**spt5 (transcription elongation factor Spt5), Haloferax volcanii**

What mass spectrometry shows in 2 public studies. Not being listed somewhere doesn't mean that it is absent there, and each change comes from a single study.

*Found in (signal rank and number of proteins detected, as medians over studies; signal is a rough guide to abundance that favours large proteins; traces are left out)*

  cultured cells | no. 330 of 2200 (1 study)

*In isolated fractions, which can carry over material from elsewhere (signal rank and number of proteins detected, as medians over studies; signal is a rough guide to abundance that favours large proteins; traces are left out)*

  cultured cells, soluble fraction | no. 200 of 2200 (1 study)
  cultured cells, membranes | no. 590 of 2200 (1 study)